Trypanosoma brucei Tb927.2.5850 – small nuclear ribonucleoprotein SmD2

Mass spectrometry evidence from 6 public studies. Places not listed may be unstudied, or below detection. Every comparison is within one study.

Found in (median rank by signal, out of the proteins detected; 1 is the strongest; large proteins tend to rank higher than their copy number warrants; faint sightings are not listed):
- cultured cells — no. 1300 of 3700 (4 studies, 1200 to 1600)
- bloodstream form — no. 2300 of 3900 (1 study)

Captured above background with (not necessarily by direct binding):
- streptavidin pull-downs from soluble fraction of Trypanosoma brucei procyclic cells | Y14-TurboID pull-down vs parental control | quantified only in Y14 (n=2)